HNRNPK Heterogeneous nuclear ribonucleoprotein K in Felis catus [A0A2I2UI32]

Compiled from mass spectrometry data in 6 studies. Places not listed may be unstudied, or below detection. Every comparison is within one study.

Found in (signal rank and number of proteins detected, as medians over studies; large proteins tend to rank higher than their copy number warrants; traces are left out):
  renal cortex — rank 200 of 2600 (1 study)
  oocytes — rank 220 of 3200 (1 study)
  renal medulla — rank 210 of 2400 (1 study)
  brain — rank 170 of 1300 (1 study)
  heart — rank 240 of 530 (1 study)
  blood serum — rank 430 of 1600 (1 study)
  connective tissue — rank 700 of 1800 (1 study)
  skeletal muscle — rank 1300 of 2100 (1 study)